== Chaetomium thermophilum CTHT_0058670 – Myosin-1 [G0SCX1] ==

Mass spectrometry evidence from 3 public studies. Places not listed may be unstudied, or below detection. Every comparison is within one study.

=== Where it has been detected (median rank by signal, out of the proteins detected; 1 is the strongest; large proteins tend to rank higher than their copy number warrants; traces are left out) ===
cultured cells	no. 730 of 5000 (1 study)
mycelium	no. 730 of 3700 (1 study)

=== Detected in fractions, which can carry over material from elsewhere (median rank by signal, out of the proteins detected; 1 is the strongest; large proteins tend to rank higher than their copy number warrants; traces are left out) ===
cultured cells, high-molecular-weight SEC fractions	no. 550 of 3000 (1 study)